I79_004200 Replication protein A 32 kDa subunit in Cricetulus griseus [G3H201]

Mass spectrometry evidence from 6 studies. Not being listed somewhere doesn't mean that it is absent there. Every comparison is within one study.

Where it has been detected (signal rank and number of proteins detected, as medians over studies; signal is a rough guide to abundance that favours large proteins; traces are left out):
  CHO-K1 cells	no. 1100 of 3700 (4 studies, 250 to 1300)
  V79 cells	no. 890 of 2200 (1 study)
  CHO-K1GS cells	no. 1500 of 4700 (1 study)

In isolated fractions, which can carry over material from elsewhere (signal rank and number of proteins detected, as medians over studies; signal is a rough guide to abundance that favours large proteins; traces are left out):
  CHO cells, subcellular fractions pooled	no. 1200 of 4600 (1 study)

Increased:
  stationary phase (168 h) vs exponential growth phase (96 h) — non-antibody-producing CHO-K1GS cells grown in shake-flask culture — 2.1-fold (n=4)